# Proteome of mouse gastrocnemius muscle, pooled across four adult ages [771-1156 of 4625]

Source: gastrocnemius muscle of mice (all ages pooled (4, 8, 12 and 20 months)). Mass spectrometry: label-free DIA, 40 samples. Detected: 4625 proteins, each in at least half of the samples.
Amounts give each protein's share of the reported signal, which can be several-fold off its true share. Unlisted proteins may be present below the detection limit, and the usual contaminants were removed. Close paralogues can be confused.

Synpo, Synaptopodin	64 ppm
Sspn, Sarcospan	64 ppm
Pdpr, Pyruvate dehydrogenase phosphatase regulatory subunit, mitochondrial	64 ppm
Oat, Ornithine aminotransferase, mitochondrial	64 ppm
Cops2, COP9 signalosome complex subunit 2	64 ppm
Hdhd2, Haloacid dehalogenase-like hydrolase domain-containing protein 2	64 ppm
Hspg2, Basement membrane-specific heparan sulfate proteoglycan core protein	63 ppm
Rpl26, Large ribosomal subunit protein uL24	63 ppm
Pgam1, Phosphoglycerate mutase 1	63 ppm
Maob, Amine oxidase [flavin-containing] B	63 ppm
St13, Hsc70-interacting protein	63 ppm
Cox20, Cytochrome c oxidase assembly protein COX20, mitochondrial	63 ppm
Ighm, Immunoglobulin heavy constant mu	63 ppm
Ogn, Mimecan	63 ppm
Gbf1, Golgi-specific brefeldin A-resistance guanine nucleotide exchange factor 1	62 ppm
Adk, Adenosine kinase	62 ppm
Tkt, Transketolase	62 ppm
Dnpep, Aspartyl aminopeptidase	62 ppm
Psmb5, Proteasome subunit beta type-5	62 ppm
Sccpdh, Saccharopine dehydrogenase-like oxidoreductase	62 ppm
Mug1, Murinoglobulin-1	62 ppm
Rab7a, Ras-related protein Rab-7a	62 ppm
Rmdn1, Regulator of microtubule dynamics protein 1	62 ppm
Sptb, Spectrin beta chain, erythrocytic	62 ppm
Serbp1, SERPINE1 mRNA-binding protein 1	62 ppm
Msrb3, Methionine-R-sulfoxide reductase B3, mitochondrial	61 ppm
Mccc2, Methylcrotonoyl-CoA carboxylase beta chain, mitochondrial	61 ppm
Gsr, Glutathione reductase, mitochondrial	61 ppm
Gart, Trifunctional purine biosynthetic protein adenosine-3	61 ppm
Hnrnpm, Heterogeneous nuclear ribonucleoprotein M	61 ppm
Ap2m1, AP-2 complex subunit mu	61 ppm
Txndc17, Thioredoxin domain-containing protein 17	61 ppm
Kpnb1, Importin subunit beta-1	61 ppm
Reep5, Receptor expression-enhancing protein 5	60 ppm
Lamc1, Laminin subunit gamma-1	60 ppm
Pgd, 6-phosphogluconate dehydrogenase, decarboxylating	60 ppm
Stbd1, Starch-binding domain-containing protein 1	60 ppm
Dysf, Dysferlin	60 ppm
Slc44a2, Choline transporter-like protein 2	60 ppm
Glul, Glutamine synthetase	60 ppm
Micos13, MICOS complex subunit MIC13	60 ppm
Hspb7, Heat shock protein beta-7	60 ppm
Krt19, Keratin, type I cytoskeletal 19	60 ppm
Calu, Calumenin	59 ppm
Col6a1, Collagen alpha-1(VI) chain	59 ppm
Ephx2, Bifunctional epoxide hydrolase 2	59 ppm
Rars1, Arginine--tRNA ligase, cytoplasmic	59 ppm
Arpc4, Actin-related protein 2/3 complex subunit 4	59 ppm
Mcts1, Malignant T-cell-amplified sequence 1	59 ppm
Xpnpep1, Xaa-Pro aminopeptidase 1	59 ppm
Parp14, Protein mono-ADP-ribosyltransferase PARP14	59 ppm
Pcdhga9, Protocadherin gamma A9	59 ppm
Rpl31, Large ribosomal subunit protein eL31	59 ppm
Eloc, Elongin-C	59 ppm
Rpl3l, Large ribosomal subunit protein uL3-like	58 ppm
Ech1, Delta(3,5)-Delta(2,4)-dienoyl-CoA isomerase, mitochondrial	58 ppm
Pafah1b1, Platelet-activating factor acetylhydrolase IB subunit beta	58 ppm
Dctn2, Dynactin subunit 2	58 ppm
Cav2, Caveolin-2	57 ppm
Gc, Vitamin D-binding protein	57 ppm
Psmb4, Proteasome subunit beta type-4	57 ppm
Col6a2, Collagen alpha-2(VI) chain	57 ppm
Rad23b, UV excision repair protein RAD23 homolog B	57 ppm
Gps1, COP9 signalosome complex subunit 1	57 ppm
Plpbp, Pyridoxal phosphate homeostasis protein	57 ppm
Rpl8, Large ribosomal subunit protein uL2	57 ppm
Map3k20, Mitogen-activated protein kinase kinase kinase 20	57 ppm
Map2k1, Dual specificity mitogen-activated protein kinase kinase 1	56 ppm
Aldh7a1, Alpha-aminoadipic semialdehyde dehydrogenase	56 ppm
Dusp23, Dual specificity protein phosphatase 23	56 ppm
Clybl, Citramalyl-CoA lyase, mitochondrial	56 ppm
Eif3j1/Eif3j2, Eukaryotic translation initiation factor 3 subunit J-A	56 ppm
Gsn, Gelsolin	56 ppm
Mlec, Malectin	56 ppm
Pmpcb, Mitochondrial-processing peptidase subunit beta	56 ppm
Scp2, Sterol carrier protein 2	56 ppm
Napa, Alpha-soluble NSF attachment protein	56 ppm
Dglucy, D-glutamate cyclase, mitochondrial	56 ppm
Blmh, Bleomycin hydrolase	56 ppm
Acadsb, Short/branched chain specific acyl-CoA dehydrogenase, mitochondrial	56 ppm
Sf3b2, Splicing factor 3B subunit 2	56 ppm
Hsp90aa1, Heat shock protein HSP 90-alpha	56 ppm
Capn2, Calpain-2 catalytic subunit	56 ppm
Camk2g, Calcium/calmodulin-dependent protein kinase type II subunit gamma	55 ppm
Ca2, Carbonic anhydrase 2	55 ppm
Rps23, Small ribosomal subunit protein uS12	55 ppm
Pdcd6ip, Programmed cell death 6-interacting protein	55 ppm
Kars1, Lysine--tRNA ligase	55 ppm
Pgrmc2, Membrane-associated progesterone receptor component 2	55 ppm
Rab5b, Ras-related protein Rab-5B	55 ppm
Rida, 2-iminobutanoate/2-iminopropanoate deaminase	55 ppm
Arf5, ADP-ribosylation factor 5	55 ppm
Idh1, Isocitrate dehydrogenase [NADP] cytoplasmic	55 ppm
Rps13, Small ribosomal subunit protein uS15	55 ppm
Mapk1, Mitogen-activated protein kinase 1	55 ppm
Syncrip, Heterogeneous nuclear ribonucleoprotein Q	55 ppm
Slc25a5, ADP/ATP translocase 2	55 ppm
Col1a2, Collagen alpha-2(I) chain	55 ppm
Ppib, Peptidyl-prolyl cis-trans isomerase B	55 ppm
Letm1, Mitochondrial proton/calcium exchanger protein	55 ppm
Pabpc4, Polyadenylate-binding protein	54 ppm
Rps29, Small ribosomal subunit protein uS14	54 ppm
Ddb1, DNA damage-binding protein 1	54 ppm
Dag1, Dystroglycan 1	54 ppm
Usp5, Ubiquitin carboxyl-terminal hydrolase 5	54 ppm
Rps11, Small ribosomal subunit protein uS17	54 ppm
Dnm1l, Dynamin-1-like protein	54 ppm
Cct2, T-complex protein 1 subunit beta	54 ppm
Rps20, Small ribosomal subunit protein uS10	54 ppm
Actr1b, Beta-centractin	54 ppm
Eif4h, Eukaryotic translation initiation factor 4H	54 ppm
Snd1, Staphylococcal nuclease domain-containing protein 1	54 ppm
Ktn1, Kinectin	53 ppm
Gbe1, 1,4-alpha-glucan-branching enzyme	53 ppm
Lap3, Cytosol aminopeptidase	53 ppm
Tagln2, Transgelin-2	53 ppm
Tfg, TFG protein	53 ppm
Psma2, Proteasome subunit alpha type-2	53 ppm
Dpysl2, Dihydropyrimidinase-related protein 2	53 ppm
Rab24, Ras-related protein Rab-24	53 ppm
Kgd4, Alpha-ketoglutarate dehydrogenase component 4	53 ppm
Rps27, Small ribosomal subunit protein eS27	53 ppm
Anxa7, Annexin A7	53 ppm
Canx, Calnexin	53 ppm
Cacng1, Voltage-dependent calcium channel gamma-1 subunit	52 ppm
Slc16a3, Monocarboxylate transporter 4	52 ppm
Ubqln1, Ubiquilin-1	52 ppm
Srsf3, Serine/arginine-rich splicing factor 3	52 ppm
C1qbp, Complement component 1 Q subcomponent-binding protein, mitochondrial	52 ppm
Eif2s1, Eukaryotic translation initiation factor 2 subunit 1	52 ppm
Pdia6, Protein disulfide-isomerase A6	51 ppm
Me3, NADP-dependent malic enzyme, mitochondrial	51 ppm
Cab39, Calcium-binding protein 39	51 ppm
Nap1l4, Nucleosome assembly protein 1-like 4	51 ppm
Gphn, Gephyrin	51 ppm
Sumo2, Small ubiquitin-related modifier 2	51 ppm
Cmpk1, UMP-CMP kinase	51 ppm
Fahd2a, Oxaloacetate tautomerase Fahd2a, mitochondrial	51 ppm
Arl8b, ADP-ribosylation factor-like protein 8B	51 ppm
Vat1, Synaptic vesicle membrane protein VAT-1 homolog	51 ppm
Rab5a, Ras-related protein Rab-5A	51 ppm
Nqo2, Ribosyldihydronicotinamide dehydrogenase [quinone]	51 ppm
Lmnb1, Lamin-B1	51 ppm
Arpc1a, Actin-related protein 2/3 complex subunit 1A	51 ppm
Mtx2, Metaxin-2	51 ppm
Ddost, Dolichyl-diphosphooligosaccharide--protein glycosyltransferase 48 kDa subunit	50 ppm
Cse1l, Exportin-2	50 ppm
Psmc6, 26S proteasome regulatory subunit 10B	50 ppm
Glrx5, Glutaredoxin-related protein 5, mitochondrial	50 ppm
Psmb2, Proteasome subunit beta type-2	50 ppm
Rpl36a, Large ribosomal subunit protein eL42	50 ppm
Psmd8, 26S proteasome non-ATPase regulatory subunit 8	50 ppm
Blvra, Biliverdin reductase A	50 ppm
Col12a1, Collagen alpha-1(XII) chain	50 ppm
Gstk1, Glutathione S-transferase kappa 1	50 ppm
Ybx1, Y-box-binding protein 1	50 ppm
Kpna4, Importin subunit alpha-3	50 ppm
Cyb5a, Cytochrome b5	49 ppm
Klhl31, Kelch-like protein 31	49 ppm
Csrp3, Cysteine and glycine-rich protein 3	49 ppm
Crocc, Rootletin	49 ppm, found in 39 of 40
Ppfia3, Liprin-alpha-3	49 ppm
Ppp2r2a, Serine/threonine-protein phosphatase 2A 55 kDa regulatory subunit B alpha isoform	49 ppm
Sgcg, Gamma-sarcoglycan	49 ppm
Mtarc2, Mitochondrial amidoxime reducing component 2	49 ppm
Psmd2, 26S proteasome non-ATPase regulatory subunit 2	49 ppm
Ppm1b, Protein phosphatase 1B	49 ppm
Acyp1, Acylphosphatase-1	49 ppm
Timm8a1, Mitochondrial import inner membrane translocase subunit Tim8 A	49 ppm
C3, Complement C3	49 ppm
Uggt1, UDP-glucose:glycoprotein glucosyltransferase 1	49 ppm
Ssr1, Translocon-associated protein subunit alpha	48 ppm
Actr2, Actin-related protein 2	48 ppm
Psmb3, Proteasome subunit beta type-3	48 ppm
Apoh, Beta-2-glycoprotein 1	48 ppm
Ethe1, Persulfide dioxygenase ETHE1, mitochondrial	48 ppm
Coq6, Ubiquinone biosynthesis monooxygenase COQ6, mitochondrial	48 ppm
Ensa, Alpha-endosulfine	48 ppm
Tmed2, Transmembrane emp24 domain-containing protein 2	48 ppm
Hnrnpu, Heterogeneous nuclear ribonucleoprotein U	48 ppm
Tln1, Talin-1	47 ppm
Prkar1a, cAMP-dependent protein kinase type I-alpha regulatory subunit	47 ppm
Oplah, 5-oxoprolinase	47 ppm
Npm1, Nucleophosmin	47 ppm
Mat2a, S-adenosylmethionine synthase isoform type-2	47 ppm
Trap1, Heat shock protein 75 kDa, mitochondrial	47 ppm
Ly6c1, Lymphocyte antigen 6C1	47 ppm
Opa1, Dynamin-like GTPase OPA1, mitochondrial	47 ppm
Mthfd1, C-1-tetrahydrofolate synthase, cytoplasmic	47 ppm
Cbr4, 3-oxoacyl-[acyl-carrier-protein] reductase	47 ppm
Nars1, Asparagine--tRNA ligase, cytoplasmic	47 ppm
Comt, Catechol O-methyltransferase	47 ppm
Rpl17, Large ribosomal subunit protein uL22	47 ppm
Fsd2, Fibronectin type III and SPRY domain-containing protein 2	47 ppm
Anxa3, Annexin A3	47 ppm
Mecr, Enoyl-[acyl-carrier-protein] reductase, mitochondrial	46 ppm
Otub1, Ubiquitin thioesterase OTUB1	46 ppm
Lonp1, Lon protease homolog, mitochondrial	46 ppm
Pdlim1, PDZ and LIM domain protein 1	46 ppm
Anp32b, Acidic leucine-rich nuclear phosphoprotein 32 family member B	46 ppm
Fga, Fibrinogen alpha chain	46 ppm
Hrc, Histidine-rich calcium-binding protein	46 ppm
Itgb1, Integrin beta-1	46 ppm
Ak2, Adenylate kinase 2, mitochondrial	46 ppm
Prep, Prolyl endopeptidase	46 ppm
Uchl1, Ubiquitin carboxyl-terminal hydrolase isozyme L1	45 ppm
Prkaca, cAMP-dependent protein kinase catalytic subunit alpha	45 ppm
Mettl7a1, Methyltransferase-like 7A1	45 ppm
Rpl29, Large ribosomal subunit protein eL29	45 ppm
Abcf2, ATP-binding cassette sub-family F member 2	45 ppm
Lmod3, Leiomodin-3	45 ppm
Tfam, Transcription factor A, mitochondrial	45 ppm
Cops3, COP9 signalosome complex subunit 3	45 ppm
Gpd1l, Glycerol-3-phosphate dehydrogenase 1-like protein	45 ppm
Cd81, CD81 antigen	45 ppm
Mypn, Myopalladin	45 ppm
Aoc3, Amine oxidase [copper-containing] 3	45 ppm
Plin1, Perilipin-1	45 ppm
Hnrnpd, Heterogeneous nuclear ribonucleoprotein D0	45 ppm
Akr1e2, 1,5-anhydro-D-fructose reductase	45 ppm
Cst3, Cystatin-C	45 ppm
Scn4b, Sodium channel regulatory subunit beta-4	45 ppm
Hnrnpab, Heterogeneous nuclear ribonucleoprotein A/B	44 ppm
Cfl1, Cofilin-1	44 ppm
Rpl38, Large ribosomal subunit protein eL38	44 ppm
Ncl, Nucleolin	44 ppm
Ssr4, Translocon-associated protein subunit delta	44 ppm
Map2k6, Dual specificity mitogen-activated protein kinase kinase 6	44 ppm
Gk, Glycerol kinase	44 ppm, found in 34 of 40
Psmc5, 26S proteasome regulatory subunit 8	44 ppm
Cd9, CD9 antigen	44 ppm
Flna, Filamin-A	44 ppm
Myl9, Myosin regulatory light polypeptide 9	44 ppm
Psmd9, 26S proteasome non-ATPase regulatory subunit 9	44 ppm
Psmc2, 26S proteasome regulatory subunit 7	44 ppm
Sgcd, Delta-sarcoglycan	44 ppm
Tst, Thiosulfate sulfurtransferase	44 ppm
Bphl, Serine hydrolase BPHL	44 ppm
Tmed10, Transmembrane emp24 domain-containing protein 10	44 ppm
Igkv10-96, Immunoglobulin kappa variable 10-96	44 ppm
Rpl35, Large ribosomal subunit protein uL29	44 ppm
Dad1, Dolichyl-diphosphooligosaccharide--protein glycosyltransferase subunit DAD1	44 ppm
Yars1, Tyrosine--tRNA ligase, cytoplasmic	43 ppm
N4bp1, NEDD4-binding protein 1	43 ppm
2210010C04Rik, RIKEN cDNA 2210010C04 gene	43 ppm
Tspan8, Tetraspanin-8	43 ppm
Rab18, Ras-related protein Rab-18	43 ppm
Micall1, MICAL-like protein 1	43 ppm
Isoc2a, Isochorismatase domain-containing protein 2A	43 ppm
Ier3ip1, Immediate early response 3-interacting protein 1	43 ppm
Rab1a, Ras-related protein Rab-1A	43 ppm
Cat, Catalase	43 ppm
Mmut, Methylmalonyl-CoA mutase, mitochondrial	43 ppm
Chchd2, Coiled-coil-helix-coiled-coil-helix domain-containing protein 2	43 ppm
Lancl1, Glutathione S-transferase LANCL1	43 ppm
Eif3h, Eukaryotic translation initiation factor 3 subunit H	43 ppm
Ptgr2, Prostaglandin reductase 2	43 ppm
Fasn, Fatty acid synthase	43 ppm
Rtcb, RNA-splicing ligase RtcB homolog	42 ppm
Dusp29, Dual specificity phosphatase 29	42 ppm
Aars1, Alanine--tRNA ligase, cytoplasmic	42 ppm
Metap1, Methionine aminopeptidase 1	42 ppm
Cept1, Choline/ethanolaminephosphotransferase 1	42 ppm
Tlr7, Toll-like receptor 7	42 ppm
Vwa8, von Willebrand factor A domain-containing protein 8	42 ppm
Rpl23a, Large ribosomal subunit protein uL23	42 ppm
Strap, Serine-threonine kinase receptor-associated protein	42 ppm
Pcbp2, Poly(rC)-binding protein 2	42 ppm
Ptpa, Serine/threonine-protein phosphatase 2A activator	42 ppm
Lrpprc, Leucine-rich PPR motif-containing protein, mitochondrial	42 ppm
Ppp1r7, Protein phosphatase 1 regulatory subunit 7	42 ppm
Emc1, ER membrane protein complex subunit 1	42 ppm
Hdlbp, Vigilin	42 ppm
Gmfb, Glia maturation factor beta	42 ppm
Rpl9, Large ribosomal subunit protein uL6	42 ppm
Cisd2, CDGSH iron-sulfur domain-containing protein 2	41 ppm
Psmd11, 26S proteasome non-ATPase regulatory subunit 11	41 ppm
Fxr1, RNA-binding protein FXR1	41 ppm
Hnrnpf, Heterogeneous nuclear ribonucleoprotein F	41 ppm
Mrpl45, Large ribosomal subunit protein mL45	41 ppm
Ckb, Creatine kinase B-type	41 ppm
Tpp1, Tripeptidyl-peptidase 1	41 ppm
Eif2s3x, Eukaryotic translation initiation factor 2 subunit 3, X-linked	41 ppm
Cct4, T-complex protein 1 subunit delta	41 ppm
Ywhah, 14-3-3 protein eta	41 ppm
Rps17, Small ribosomal subunit protein eS17	41 ppm
Tnnc1, Troponin C, slow skeletal and cardiac muscles	41 ppm
Ppp2ca, Serine/threonine-protein phosphatase 2A catalytic subunit alpha isoform	41 ppm
Glod4, Glyoxalase domain-containing protein 4	41 ppm
Cbr2, Carbonyl reductase [NADPH] 2	41 ppm
Huwe1, E3 ubiquitin-protein ligase HUWE1	41 ppm
Atpaf1, ATP synthase mitochondrial F1 complex assembly factor 1	41 ppm
Serpina1e, Alpha-1-antitrypsin 1-5	41 ppm
Sec14l3, SEC14-like 3 (S. cerevisiae)	40 ppm, found in 33 of 40
L2hgdh, L-2-hydroxyglutarate dehydrogenase, mitochondrial	40 ppm
Wars1, Tryptophan--tRNA ligase, cytoplasmic	40 ppm
Mapt, Microtubule-associated protein tau	40 ppm
Mcpt4, Mast cell protease 4	40 ppm
Gcsh, Glycine cleavage system H protein, mitochondrial	40 ppm
Ap1b1, AP-1 complex subunit beta-1	40 ppm
Cops5, COP9 signalosome complex subunit 5	40 ppm
Art3, Ecto-ADP-ribosyltransferase 3	40 ppm
Pura, Transcriptional activator protein Pur-alpha	40 ppm
Psmd13, 26S proteasome non-ATPase regulatory subunit 13	40 ppm
S100a10, Protein S100-A10	40 ppm
Eppk1, Epiplakin	40 ppm
Ankrd2, Ankyrin repeat domain-containing protein 2	40 ppm
Atp1b3, Sodium/potassium-transporting ATPase subunit beta-3	40 ppm
Mtap, S-methyl-5'-thioadenosine phosphorylase	40 ppm
Ppa2, Inorganic pyrophosphatase 2, mitochondrial	40 ppm
Vars1, Valine--tRNA ligase	40 ppm
Psme1, Proteasome activator complex subunit 1	40 ppm
Sun2, SUN domain-containing protein 2	40 ppm
Aimp2, Aminoacyl tRNA synthase complex-interacting multifunctional protein 2	40 ppm
Alad, Delta-aminolevulinic acid dehydratase	40 ppm
Mccc1, Methylcrotonoyl-CoA carboxylase subunit alpha, mitochondrial	40 ppm
Gpt, Alanine aminotransferase 1	40 ppm
Lnpk, Endoplasmic reticulum junction formation protein lunapark	39 ppm
Slc44a1, Choline transporter-like protein 1	39 ppm
Psmd7, 26S proteasome non-ATPase regulatory subunit 7	39 ppm
Pdp1, [Pyruvate dehydrogenase [acetyl-transferring]]-phosphatase 1, mitochondrial	39 ppm
Itga7, Integrin alpha-7	39 ppm
Slc41a3, Solute carrier family 41 member 3	39 ppm
Psmd12, 26S proteasome non-ATPase regulatory subunit 12	39 ppm
Ppp3r1, Calcineurin subunit B type 1	39 ppm
Actr3, Actin-related protein 3	39 ppm
Rps24, Small ribosomal subunit protein eS24	39 ppm
Ufd1, Ubiquitin recognition factor in ER-associated degradation protein 1	39 ppm
Krt7, Keratin, type II cytoskeletal 7	39 ppm
Ahnak2, AHNAK nucleoprotein 2	39 ppm
Apeh, Acylamino-acid-releasing enzyme	39 ppm
Pygb, Glycogen phosphorylase, brain form	38 ppm
Psmc4, 26S proteasome regulatory subunit 6B	38 ppm
Iars2, Isoleucine--tRNA ligase, mitochondrial	38 ppm
Acad8, Isobutyryl-CoA dehydrogenase, mitochondrial	38 ppm
Mrpl12, Large ribosomal subunit protein bL12m	38 ppm
Kyat3, Kynurenine--oxoglutarate transaminase 3	38 ppm
Bcap31, B-cell receptor-associated protein 31	38 ppm
Suox, Sulfite oxidase, mitochondrial	38 ppm
Hnrnpa1, Heterogeneous nuclear ribonucleoprotein A1	38 ppm
Gcdh, Glutaryl-CoA dehydrogenase, mitochondrial	38 ppm
Ssbp1, Single-stranded DNA-binding protein, mitochondrial	38 ppm
Cct5, T-complex protein 1 subunit epsilon	38 ppm
Cracdl, Capping protein-inhibiting regulator of actin-like	38 ppm
Vwa5a, von Willebrand factor A domain-containing protein 5A	38 ppm
Suclg2, Succinate--CoA ligase [GDP-forming] subunit beta, mitochondrial	38 ppm
Ppp3cb, Serine/threonine-protein phosphatase 2B catalytic subunit beta isoform	38 ppm
Hdgf, Hepatoma-derived growth factor	38 ppm
Rtn4ip1, NAD(P)H oxidoreductase RTN4IP1, mitochondrial	37 ppm
Slc3a2, Amino acid transporter heavy chain SLC3A2	37 ppm
Fn1, Fibronectin	37 ppm
Thnsl2, Threonine synthase-like 2	37 ppm
Tppp3, Tubulin polymerization-promoting protein family member 3	37 ppm
Ppp1r14c, Protein phosphatase 1 regulatory subunit 14C	37 ppm
Sfxn3, Sideroflexin-3	37 ppm
Sgcb, Beta-sarcoglycan	37 ppm
Psmd4, 26S proteasome non-ATPase regulatory subunit 4	37 ppm
Cct3, T-complex protein 1 subunit gamma	37 ppm
Clpp, ATP-dependent Clp protease proteolytic subunit, mitochondrial	37 ppm
Sec31a, Protein transport protein Sec31A	37 ppm
Ap2b1, AP-2 complex subunit beta	37 ppm
Msn, Moesin	37 ppm
Tgm2, Protein-glutamine gamma-glutamyltransferase 2	37 ppm
Trim54, Tripartite motif-containing protein 54	37 ppm
Dnah5, Dynein axonemal heavy chain 5	37 ppm, found in 39 of 40
Lypla2, Acyl-protein thioesterase 2	37 ppm
Eif4enif1, Eukaryotic translation initiation factor 4E transporter	37 ppm
Lcmt1, Leucine carboxyl methyltransferase 1	37 ppm
Adprh, ADP-ribosylhydrolase ARH1	37 ppm
Gnas, Guanine nucleotide-binding protein G(s) subunit alpha isoforms short	37 ppm
Anxa4, Annexin A4	37 ppm
Eif4g1, Eukaryotic translation initiation factor 4 gamma 1	36 ppm
Ube2b, Ubiquitin-conjugating enzyme E2 B	36 ppm
Clic5, Chloride intracellular channel protein 5	36 ppm
Rtn3, Reticulon-3	36 ppm
Dctn1, Dynactin subunit 1	36 ppm
Nudt2, Bis(5'-nucleosyl)-tetraphosphatase [asymmetrical]	36 ppm
Bzw2, eIF5-mimic protein 1	36 ppm
Pa2g4, Proliferation-associated protein 2G4	36 ppm
Dmpk, Myotonin-protein kinase	36 ppm
Eif3a, Eukaryotic translation initiation factor 3 subunit A	36 ppm
Dnaja3, DnaJ homolog subfamily A member 3, mitochondrial	36 ppm
Bpnt1, 3'(2'),5'-bisphosphate nucleotidase 1	36 ppm
Clip1, CAP-Gly domain-containing linker protein 1	36 ppm
Fbn2, Fibrillin-2	36 ppm
Qars1, Glutamine--tRNA ligase	36 ppm